# Plasmodium falciparum PF3D7_1001500 (Early transcribed membrane protein 10.1)

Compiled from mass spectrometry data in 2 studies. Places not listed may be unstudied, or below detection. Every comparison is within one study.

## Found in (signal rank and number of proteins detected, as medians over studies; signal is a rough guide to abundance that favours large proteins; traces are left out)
- cultured cells; #340 of 4100 (1 study)
- asexual blood stage (Plasmodium falciparum with Homo sapiens); #410 of 5900 (1 study)
- gametocytes; #490 of 4300 (1 study)

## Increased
- Plasmodium falciparum gametocytes in cultured human red blood cells | GD1 knockout vs wild type, day 5 | 2x (n=5)
- Plasmodium falciparum IGP2 gametocytes in cultured human red blood cells | DPL deletion vs wild type, day 6 | 2.6x (n=4)
- Plasmodium falciparum IGP2 gametocytes in cultured human red blood cells | DPL deletion vs wild type, day 9 | 2.5x (n=4)
- Plasmodium falciparum IGP2 gametocytes in cultured human red blood cells | DPL deletion vs wild type, day 12 | 2.5x (n=4)